== Glycine max SEC1 family transport protein SLY1 (LOC100818953) [K7KPU4] ==

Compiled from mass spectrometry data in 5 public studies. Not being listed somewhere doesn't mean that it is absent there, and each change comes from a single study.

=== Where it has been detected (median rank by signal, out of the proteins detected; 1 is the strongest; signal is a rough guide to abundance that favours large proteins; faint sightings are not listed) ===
- root | #1300 of 5500 (1 study)
- leaf | #2500 of 7200 (1 study)
- radicle | #1900 of 3100 (1 study)
- seed | #2300 of 3500 (1 study)
- alternative protein food | #2700 of 4300 (1 study)